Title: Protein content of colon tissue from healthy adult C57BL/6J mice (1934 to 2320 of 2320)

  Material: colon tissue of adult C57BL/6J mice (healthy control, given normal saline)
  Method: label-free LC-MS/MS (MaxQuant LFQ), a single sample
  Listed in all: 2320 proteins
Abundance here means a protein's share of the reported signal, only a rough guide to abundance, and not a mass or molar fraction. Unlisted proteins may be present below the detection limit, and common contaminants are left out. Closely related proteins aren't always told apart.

Symbol	Name	Share (ppm)
Srrm1	Serine/arginine repetitive matrix protein 1	15
Cops3	COP9 signalosome complex subunit 3	15
Dhrs11	Dehydrogenase/reductase SDR family member 11	15
Pls3	Plastin-3	15
Ush1c	Harmonin	15
Mesd	LRP chaperone MESD	15
Dnajc13	DnaJ heat shock protein family (Hsp40) member C13	15
Hexa	Beta-hexosaminidase subunit alpha	15
Prkca	Protein kinase C alpha type	15
Ap1g2	AP-1 complex subunit gamma-like 2	15
Pdcd10	Programmed cell death protein 10	15
Filip1l	Filamin A-interacting protein 1-like	15
Get3	ATPase GET3	15
Galnt10	Polypeptide N-acetylgalactosaminyltransferase 10	15
Tma7	Translation machinery-associated protein 7	15
Ubqln2	Ubiquilin-2	15
Bag6	Large proline-rich protein BAG6	15
Dnajc8	DnaJ homolog subfamily C member 8	15
Appl1	DCC-interacting protein 13-alpha	15
Ago2	Protein argonaute-2	15
Ptpn6	Tyrosine-protein phosphatase non-receptor type 6	15
Golim4	Golgi integral membrane protein 4	15
Igkv5-48	Immunoglobulin kappa variable 5-48	15
Gm1123	CAR-like soluble protein	15
Cp	Ceruloplasmin	14
Sra1	Steroid receptor RNA activator 1	14
Enah	Protein enabled homolog	14
Stom	Stomatin	14
Gpx3	Glutathione peroxidase 3	14
Glyr1	Cytokine-like nuclear factor N-PAC	14
Arfgef1	Brefeldin A-inhibited guanine nucleotide-exchange protein 1	14
Capn13	Calpain-13	14
Drg1	Developmentally-regulated GTP-binding protein 1	14
Eno2	Gamma-enolase	14
Fcsk	L-fucose kinase	14
Tor1aip1	Torsin-1A-interacting protein 1	14
Hsd17b8	(3R)-3-hydroxyacyl-CoA dehydrogenase	14
Lsm2	U6 snRNA-associated Sm-like protein LSm2	14
Heph	Hephaestin	14
Trim25	E3 ubiquitin/ISG15 ligase TRIM25	14
Abcf1	ATP-binding cassette sub-family F member 1	14
Cog3	Conserved oligomeric Golgi complex subunit 3	14
Iigp1	Interferon-inducible GTPase 1	14
Atl2	Atlastin-2	14
Pcyox1	Prenylcysteine oxidase 1	14
Pitpnb	Phosphatidylinositol transfer protein beta isoform	14
Asns	Asparagine synthetase [glutamine-hydrolyzing]	14
Cops8	COP9 signalosome complex subunit 8	14
Cul3	Cullin-3	14
Agrn	Agrin	14
Dera	Deoxyribose-phosphate aldolase	14
Trpm4	Transient receptor potential cation channel subfamily M member 4	14
Tap2	Antigen peptide transporter 2	14
Dhdh	Trans-1,2-dihydrobenzene-1,2-diol dehydrogenase	14
Pgrmc1	Membrane-associated progesterone receptor component 1	14
Ltbp4	Latent-transforming growth factor beta-binding protein 4	14
Tcerg1	Transcription elongation regulator 1	14
Cdc5l	Cell division cycle 5-like protein	14
Nolc1	Nucleolar and coiled-body phosphoprotein 1	14
Itih1	Inter-alpha-trypsin inhibitor heavy chain H1	14
Lrrfip2	Leucine-rich repeat flightless-interacting protein 2	14
Eps8l3	Epidermal growth factor receptor kinase substrate 8-like protein 3	13
Lrpap1	Alpha-2-macroglobulin receptor-associated protein	13
Drg2	Developmentally-regulated GTP-binding protein 2	13
Ppcs	Phosphopantothenate--cysteine ligase	13
Mtx1	Metaxin-1	13
Golga2	Golgin subfamily A member 2	13
Rprd1b	Regulation of nuclear pre-mRNA domain-containing protein 1B	13
Itln1b/Itln1	Intelectin-1b	13
Ptprc	Receptor-type tyrosine-protein phosphatase C	13
Fermt3	Fermitin family homolog 3	13
Grp	Gastrin-releasing peptide	13
Tomm22	Mitochondrial import receptor subunit TOM22 homolog	13
Plg	Plasminogen	13
Smc3	Structural maintenance of chromosomes protein 3	13
Emc1	ER membrane protein complex subunit 1	13
Gpt	Alanine aminotransferase 1	13
Itih2	Inter-alpha-trypsin inhibitor heavy chain H2	13
Gls	Glutaminase kidney isoform, mitochondrial	13
Slc35a2	UDP-galactose translocator	13
Prps2	Ribose-phosphate pyrophosphokinase 2	13
Entpd1	Ectonucleoside triphosphate diphosphohydrolase 1	13
Srp54	Signal recognition particle subunit SRP54	13
Cfd	Complement factor D	13
Mcts1/Mcts2	Malignant T-cell-amplified sequence 1	13
Fubp3	Far upstream element (FUSE) binding protein 3	13
Acot11	Acyl-coenzyme A thioesterase 11	13
Uchl5	Ubiquitin carboxyl-terminal hydrolase isozyme L5	13
Bcl2l14	Apoptosis facilitator Bcl-2-like protein 14	13
Acadsb	Short/branched chain specific acyl-CoA dehydrogenase, mitochondrial	13
Cog4	Conserved oligomeric Golgi complex subunit 4	13
Col14a1	Collagen alpha-1(XIV) chain	13
Fam98a	Protein FAM98A	13
Map2k2	Dual specificity mitogen-activated protein kinase kinase 2	12
Rala	Ras-related protein Ral-A	12
Lsm4	U6 snRNA-associated Sm-like protein LSm4	12
Dnm3	Dynamin-3	12
Plekha6	Pleckstrin homology domain-containing family A member 6	12
Galnt6	Polypeptide N-acetylgalactosaminyltransferase 6	12
Sparcl1	SPARC-like protein 1	12
Mycbp	c-Myc-binding protein	12
Nid2	Nidogen-2	12
Duox2	NAD(P)H oxidase (H2O2-forming)	12
Golga5	Golgin subfamily A member 5	12
Dcun1d1	DCN1-like protein 1	12
Nasp	Nuclear autoantigenic sperm protein	12
Acyp2	Acylphosphatase-2	12
Mrps15	Small ribosomal subunit protein uS15m	12
Atg3	Ubiquitin-like-conjugating enzyme ATG3	12
Mark2	Serine/threonine-protein kinase MARK2	12
Npl	N-acetylneuraminate lyase	12
Hacd3	Very-long-chain (3R)-3-hydroxyacyl-CoA dehydratase 3	12
Golt1b	Vesicle transport protein GOT1B	12
Fam136a	Protein FAM136A	12
Nqo2	Ribosyldihydronicotinamide dehydrogenase [quinone]	12
Glipr2	Golgi-associated plant pathogenesis-related protein 1	12
Ada	Adenosine deaminase	12
Rgs10	Regulator of G-protein signaling 10	12
Lpcat3	Lysophospholipid acyltransferase 5	12
Baiap2l1	BAR/IMD domain-containing adapter protein 2-like 1	12
Ecpas	Proteasome adapter and scaffold protein ECM29	12
St3gal4	CMP-N-acetylneuraminate-beta-galactosamide-alpha-2,3-sialyltransferase 4	12
Selenot	Thioredoxin reductase-like selenoprotein T	12
Ppp2r5a	Serine/threonine-protein phosphatase 2A 56 kDa regulatory subunit alpha isoform	12
Cxadr	Coxsackievirus and adenovirus receptor homolog	12
Isyna1	Inositol-3-phosphate synthase 1	12
Cd74	H-2 class II histocompatibility antigen gamma chain	12
Rnf213	E3 ubiquitin-protein ligase RNF213	12
Edc4	Enhancer of mRNA-decapping protein 4	12
Vps26b	Vacuolar protein sorting-associated protein 26B	12
Arl3	ADP-ribosylation factor-like protein 3	12
Dtna	Dystrobrevin alpha	12
Rab8b	Ras-related protein Rab-8B	12
Casp6	Caspase-6	12
Gopc	Golgi-associated PDZ and coiled-coil motif-containing protein	12
Sf3a2	Splicing factor 3A subunit 2	12
Acss2	Acetyl-coenzyme A synthetase, cytoplasmic	12
Arfgap1	ADP-ribosylation factor GTPase-activating protein 1	11
Ifi27l2b	Interferon alpha-inducible protein 27-like protein 2B	11
Acsl3	Fatty acid CoA ligase Acsl3	11
Eps15l1	Epidermal growth factor receptor substrate 15-like 1	11
Plch1	1-phosphatidylinositol 4,5-bisphosphate phosphodiesterase eta-1	11
Slc26a3	Chloride anion exchanger	11
Nrdc	Nardilysin	11
Srp9	Signal recognition particle 9 kDa protein	11
Acot1/Acot2/Acot6/…	Acyl-coenzyme A thioesterase 1	11
Slc9a1	Sodium/hydrogen exchanger 1	11
Ubxn1	UBX domain-containing protein 1	11
Uap1l1	UDP-N-acetylhexosamine pyrophosphorylase-like protein 1	11
Ubtf	Nucleolar transcription factor 1	11
Fkbp8	Peptidyl-prolyl cis-trans isomerase FKBP8	11
Synj2bp	Synaptojanin-2-binding protein	11
Cbr4	3-oxoacyl-[acyl-carrier-protein] reductase	11
Tbl2	Transducin beta-like protein 2	11
Gbp6	Guanylate-binding protein 6	11
Csad	Cysteine sulfinic acid decarboxylase	11
Srsf10	Serine/arginine-rich splicing factor 10	11
Arih1	E3 ubiquitin-protein ligase ARIH1	11
Celf1	CUGBP Elav-like family member 1	11
Cyp20a1	Cytochrome P450 20A1	11
Dkc1	H/ACA ribonucleoprotein complex subunit DKC1	11
Naa25	N-alpha-acetyltransferase 25, NatB auxiliary subunit	11
Fam107b	Protein FAM107B	11
Il1rn	Interleukin-1 receptor antagonist protein	11
Gtpbp1	GTP-binding protein 1	11
Gcdh	Glutaryl-CoA dehydrogenase, mitochondrial	11
Vps13c	Intermembrane lipid transfer protein VPS13C	11
Rbp1	Retinol-binding protein 1	11
Slc2a1	Solute carrier family 2, facilitated glucose transporter member 1	11
Mavs	Mitochondrial antiviral-signaling protein	11
Akap8	A-kinase anchor protein 8	11
Cfh	Complement factor H	11
Cyp51a1	Lanosterol 14-alpha demethylase	11
Rpa3	Replication protein A 14 kDa subunit	11
Coq5	2-methoxy-6-polyprenyl-1,4-benzoquinol methylase, mitochondrial	11
Dbn1	Drebrin	10
Dock7	Dedicator of cytokinesis protein 7	10
Myo1e/Myo1f	Unconventional myosin-Ie	10
Serpinc1	Antithrombin-III	10
Stx4	Syntaxin-4	10
Ccdc47	PAT complex subunit CCDC47	10
Nipsnap3b	Protein NipSnap homolog 3B	10
Hdgfl3	Hepatoma-derived growth factor-related protein 3	10
Lemd2	LEM domain-containing protein 2	10
Pds5a	Sister chromatid cohesion protein PDS5 homolog A	10
Memo1	Protein MEMO1	10
Cul4a	Cullin-4A	10
Igtp	Immunity-related GTPase family M protein 3	10
Gucy1b1	Guanylate cyclase soluble subunit beta-1	10
Parp1	Poly [ADP-ribose] polymerase 1	10
Mical1	[F-actin]-monooxygenase MICAL1	10
Mcm5	DNA replication licensing factor MCM5	10
Ttll12	Tubulin--tyrosine ligase-like protein 12	10
Sec24a	Protein transport protein Sec24A	10
Sap18	Histone deacetylase complex subunit SAP18	10
Xrn2	5'-3' exoribonuclease 2	10
Mccc1	Methylcrotonoyl-CoA carboxylase subunit alpha, mitochondrial	9.9
Pcsk1n	ProSAAS	9.9
Myg1	MYG1 exonuclease	9.9
Mboat7	Membrane-bound acylglycerophosphatidylinositol O-acyltransferase MBOAT7	9.9
Abraxas2	BRISC complex subunit Abraxas 2	9.8
Ilvbl	2-hydroxyacyl-CoA lyase 2	9.8
Ap3s1	AP-3 complex subunit sigma-1	9.8
Ublcp1	Ubiquitin-like domain-containing CTD phosphatase 1	9.8
Nceh1	Neutral cholesterol ester hydrolase 1	9.8
Rragc/Rragd	Ras-related GTP-binding protein C	9.7
Llgl2	LLGL scribble cell polarity complex component 2	9.7
Dnajc5	DnaJ homolog subfamily C member 5	9.7
Ccn3	CCN family member 3	9.7
Hnf4a	Hepatocyte nuclear factor 4-alpha	9.7
Mapk14	Mitogen-activated protein kinase 14	9.7
Sephs1	Selenide, water dikinase 1	9.7
Hsd17b2	Estradiol 17-beta-dehydrogenase 2	9.6
Plaa	Phospholipase A-2-activating protein	9.6
S100a14	Protein S100-A14	9.4
Gm12250	Interferon-gamma-inducible GTPase 10	9.4
Vta1	Vacuolar protein sorting-associated protein VTA1 homolog	9.4
Rp2	Protein XRP2	9.4
Tmem87a	Transmembrane protein 87A	9.4
Igf2r	Cation-independent mannose-6-phosphate receptor	9.3
Hmgcs1	Hydroxymethylglutaryl-CoA synthase, cytoplasmic	9.3
Kpna4	Importin subunit alpha-3	9.3
Prkab1	5'-AMP-activated protein kinase subunit beta-1	9.3
Smarca4	SWI/SNF-related matrix-associated actin-dependent regulator of chromatin subfamily A member 4	9.3
Scn7a	Sodium channel protein type 7 subunit alpha	9.2
Hip1r	Huntingtin-interacting protein 1-related protein	9.2
Nup62	Nuclear pore glycoprotein p62	9.2
Clptm1l	Lipid scramblase CLPTM1L	9.1
Mccc2	Methylcrotonoyl-CoA carboxylase beta chain, mitochondrial	9.1
Rbm39	RNA-binding protein 39	9.1
Slc1a5	Neutral amino acid transporter B(0)	9.1
Srrm2	Serine/arginine repetitive matrix protein 2	9
Cant1	Soluble calcium-activated nucleotidase 1	9
Ccdc22	Coiled-coil domain-containing protein 22	9
Nub1	NEDD8 ultimate buster 1	9
Ifih1	Interferon-induced helicase C domain-containing protein 1	9
Pml	Protein PML	8.9
Pfas	Phosphoribosylformylglycinamidine synthase	8.9
Lama2	Laminin subunit alpha-2	8.9
Fam234a	Protein FAM234A	8.9
Appl2	DCC-interacting protein 13-beta	8.9
Arfip2	Arfaptin-2	8.9
Coro7	Coronin-7	8.9
Fgb	Fibrinogen beta chain	8.8
Cpq	Carboxypeptidase Q	8.8
Dctn4	Dynactin subunit 4	8.8
Hsdl2	Hydroxysteroid dehydrogenase-like protein 2	8.8
Gyg1	Glycogenin-1	8.8
Bccip	BRCA2 and CDKN1A-interacting protein	8.7
Lrrc47	Leucine-rich repeat-containing protein 47	8.6
Add3	Gamma-adducin	8.6
Denr	Density-regulated protein	8.5
Smpd2	Sphingomyelin phosphodiesterase 2	8.5
Uba7	Ubiquitin-like modifier-activating enzyme 7	8.5
Cds2	Phosphatidate cytidylyltransferase 2	8.5
Eif2s3y	Eukaryotic translation initiation factor 2 subunit 3, Y-linked	8.4
Pabpn1	Polyadenylate-binding protein 2	8.3
Snap23	Synaptosomal-associated protein 23	8.3
Sult1c2	Sulfotransferase 1C2	8.3
Oasl1	2'-5'-oligoadenylate synthase-like protein 1	8.3
Dnajc7	DnaJ homolog subfamily C member 7	8.2
Acyp1	Acylphosphatase-1	8.2
Ciapin1	Anamorsin	8.1
Prpf31	U4/U6 small nuclear ribonucleoprotein Prp31	8.1
Ccar1	Cell division cycle and apoptosis regulator protein 1	8.1
Enpep	Glutamyl aminopeptidase	8.1
Syvn1	E3 ubiquitin-protein ligase synoviolin	8.1
Ifit1bl1	Interferon induced protein with tetratricpeptide repeats 1B like 1	8.1
Abat	4-aminobutyrate aminotransferase, mitochondrial	8.1
Rbmx	RNA-binding motif protein, X chromosome	8.1
Mindy1	Ubiquitin carboxyl-terminal hydrolase MINDY-1	8
Pcyt1a/Pcyt1b	Choline-phosphate cytidylyltransferase A	8
Ppp6r3	Serine/threonine-protein phosphatase 6 regulatory subunit 3	8
Plvap	Plasmalemma vesicle-associated protein	8
Rab4b/Rab4a	Ras-related protein Rab-4B	7.9
Tmem205	Transmembrane protein 205	7.9
Gbe1	1,4-alpha-glucan-branching enzyme	7.9
Rae1	mRNA export factor	7.9
Itgb3	Integrin beta-3	7.8
Erbin	Erbin	7.8
Acin1	Apoptotic chromatin condensation inducer in the nucleus	7.8
Lsm6	U6 snRNA-associated Sm-like protein LSm6	7.8
Acp5	Tartrate-resistant acid phosphatase type 5	7.8
Myo5a	Unconventional myosin-Va	7.8
Ggt5	Glutathione hydrolase 5 proenzyme	7.7
Mrps22	Small ribosomal subunit protein mS22	7.7
Ociad1	OCIA domain-containing protein 1	7.6
Map2k4	Dual specificity mitogen-activated protein kinase kinase 4	7.6
Jph2	Junctophilin-2	7.6
U2surp	U2 snRNP-associated SURP motif-containing protein	7.5
Rpa1	Replication protein A 70 kDa DNA-binding subunit	7.5
Kif2a	Kinesin-like protein KIF2A	7.4
Acot8	Acyl-coenzyme A thioesterase 8	7.4
Ubxn4	UBX domain-containing protein 4	7.4
Nudt2	Bis(5'-nucleosyl)-tetraphosphatase [asymmetrical]	7.4
P2rx4	P2X purinoceptor 4	7.3
Rmdn3	Regulator of microtubule dynamics protein 3	7.3
Mrpl37	Large ribosomal subunit protein mL37	7.2
Clip2	CAP-Gly domain-containing linker protein 2	7.2
Soat1	Sterol O-acyltransferase 1	7.2
Abcf2	ATP-binding cassette sub-family F member 2	7.2
Chchd6	MICOS complex subunit Mic25	7.2
Ptpn1	Tyrosine-protein phosphatase non-receptor type 1	7.1
Tnpo3	Transportin-3	7
Arfgef2	Brefeldin A-inhibited guanine nucleotide-exchange protein 2	7
Fhl2	Four and a half LIM domains protein 2	7
Gnpda1	Glucosamine-6-phosphate deaminase 1	7
Ncbp1	Nuclear cap-binding protein subunit 1	6.8
Irag1	Inositol 1,4,5-triphosphate receptor associated 1	6.8
Ighv5-16	Immunoglobulin heavy variable 5-16	6.8
Supt16h	FACT complex subunit SPT16	6.7
Lpcat2	Lysophosphatidylcholine acyltransferase 2	6.7
Ssbp1	Single-stranded DNA-binding protein, mitochondrial	6.7
Wdr5	WD repeat-containing protein 5	6.7
Col6a4	Collagen alpha-4(VI) chain	6.6
Stk39	STE20/SPS1-related proline-alanine-rich protein kinase	6.6
Efl1	Elongation factor-like GTPase 1	6.6
Ank3	Ankyrin-3	6.6
Snw1	SNW domain-containing protein 1	6.5
Agpat4	1-acyl-sn-glycerol-3-phosphate acyltransferase delta	6.5
Emc3	ER membrane protein complex subunit 3	6.5
Necap2	Adaptin ear-binding coat-associated protein 2	6.4
Slc27a4	Long-chain fatty acid transport protein 4	6.4
Mrpl21	Large ribosomal subunit protein bL21m	6.4
Ldah	Lipid droplet-associated hydrolase	6.4
Nln	Neurolysin, mitochondrial	6.3
Gcc2	GRIP and coiled-coil domain-containing protein 2	6.3
Mrpl46	Large ribosomal subunit protein mL46	6.3
Oplah	5-oxoprolinase	6.2
Psmg1	Proteasome assembly chaperone 1	6.2
Mrpl27	Large ribosomal subunit protein bL27m	6.1
Pdap1	28 kDa heat- and acid-stable phosphoprotein	6.1
Ppp6c	Serine/threonine-protein phosphatase 6 catalytic subunit	6.1
Pygm	Glycogen phosphorylase, muscle form	6.1
Prmt5	Protein arginine N-methyltransferase 5	6
Cul5	Cullin-5	6
Golga4	Golgin subfamily A member 4	5.9
Tnpo2	Transportin-2	5.9
Gak	Cyclin-G-associated kinase	5.9
Ppp2r5c	Serine/threonine-protein phosphatase 2A 56 kDa regulatory subunit gamma isoform	5.8
Hmox2	Heme oxygenase 2	5.8
Arhgef1	Rho guanine nucleotide exchange factor 1	5.8
Tbrg4	FAST kinase domain-containing protein 4	5.8
Rhot1	Mitochondrial Rho GTPase 1	5.8
Xpo5	Exportin-5	5.7
Gtf2i	General transcription factor II-I	5.7
Ckap5	Cytoskeleton-associated protein 5	5.7
Pnpt1	Polyribonucleotide nucleotidyltransferase 1, mitochondrial	5.7
Engase	Cytosolic endo-beta-N-acetylglucosaminidase	5.6
Cryz	Quinone oxidoreductase	5.6
Cybb/Nox1	NADPH oxidase 2	5.6
Mup10	Major urinary protein 2	5.5
Nt5c2	Cytosolic purine 5'-nucleotidase	5.4
Larp1	La-related protein 1	5.4
Dhodh	Dihydroorotate dehydrogenase (quinone), mitochondrial	5.3
Tor1b	Torsin-1B	5.3
Mon2	Protein MON2 homolog	5.3
Emc4	ER membrane protein complex subunit 4	5.2
Thbs4	Thrombospondin-4	5.2
Sgcb	Beta-sarcoglycan	5.2
Tmem30a	Cell cycle control protein 50A	5.1
Tgtp1/Tgtp2	T-cell-specific guanine nucleotide triphosphate-binding protein 1	5.1
Faah	Fatty-acid amide hydrolase 1	5
Mrps7	Small ribosomal subunit protein uS7m	4.9
Prpf40a	Pre-mRNA-processing factor 40 homolog A	4.6
Yipf6	Protein YIPF6	4.4
Polr2a	DNA-directed RNA polymerase II subunit RPB1	4.3
Poldip3	Polymerase delta-interacting protein 3	4.3
Sel1l	Protein sel-1 homolog 1	4.3
Dnmt1	DNA (cytosine-5)-methyltransferase 1	4.3
Lrrc40	Leucine-rich repeat-containing protein 40	4.2
Fnta	Protein farnesyltransferase/geranylgeranyltransferase type-1 subunit alpha	4.1
Nup205	Nucleoporin 205	4.1
Fbln2	Fibulin-2	3.9
Slc44a2	Choline transporter-like protein 2	3.7
Prkaa1	5'-AMP-activated protein kinase catalytic subunit alpha-1	3.6
Rbm42	RNA-binding protein 42	3.5
Man2c1	Alpha-mannosidase 2C1	3.5
Slc4a1	Band 3 anion transport protein	3.4
Ddrgk1	DDRGK domain-containing protein 1	3.4
Nisch	Nischarin	3.4
Babam1	BRISC and BRCA1-A complex member 1	3.3
Ankrd13a/Ankrd13d	Ankyrin repeat domain-containing protein 13A	3.3
Polr2b	DNA-directed RNA polymerase II subunit RPB2	3.3
Pelo	Protein pelota homolog	2
Myd88	Myeloid differentiation primary response protein MyD88	1.8
Hnrnpdl	Heterogeneous nuclear ribonucleoprotein D-like	1.2